MUC2 (Uncharacterized protein), Sus scrofa

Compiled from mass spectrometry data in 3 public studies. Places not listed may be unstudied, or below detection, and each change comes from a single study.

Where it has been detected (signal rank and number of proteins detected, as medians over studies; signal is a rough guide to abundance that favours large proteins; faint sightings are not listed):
* cecum: #7 of 3500 (1 study)
* ileum: #8 of 3300 (1 study)
* proximal colon: #29 of 3500 (1 study)
* distal colon: #33 of 3200 (1 study)
* duodenum: #68 of 3500 (1 study)
* jejunum: #120 of 3500 (1 study)
* stomach pylorus: #290 of 3000 (1 study)
* ileal contents: #100 of 270 (1 study)
* feces (microbial community with Sus scrofa domesticus): #83 of 160 (1 study)